# CAR 11:1

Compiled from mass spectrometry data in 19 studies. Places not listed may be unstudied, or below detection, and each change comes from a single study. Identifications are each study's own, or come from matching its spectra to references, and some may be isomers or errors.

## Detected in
  blood plasma (Homo sapiens) | 10 studies
  skeletal muscle (Bos taurus) | 2 studies
  jejunum lumen (Homo sapiens) | 1 study
  liver (Macaca fascicularis) | 1 study
  hepatic portal vein serum (Macaca fascicularis) | 1 study
  blood serum (Mus musculus) | 1 study
  cecal contents (Mus musculus) | 1 study
  blood plasma (Rattus norvegicus) | 1 study
  feces (microbial community with Homo sapiens) | 1 study

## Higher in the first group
  luminal contents of the cecum of C57BL/6 mice | amoxicillin vs vehicle | 6.1x (n=6)
  luminal contents of the colon of C57BL/6 mice | amoxicillin vs vehicle | 7.8x (n=5)
  cooked pectoralis profundus muscle of Black Angus cattle | pasture-finished vs grain-finished | 3.5x (n=18)
  longissimus dorsi muscle (ribeye) of Black Angus cattle | grass-fed (pasture-finished) vs grain-fed | 3.2x (n=8)
  urine of adult human donors | Alport syndrome vs diabetic kidney disease | 1.8x (n=15)

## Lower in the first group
  urine of adult human donors | Alport syndrome vs healthy control | 2.5x (n=20)
  urine of adult human donors | diabetic kidney disease vs healthy control | 4.4x (n=15)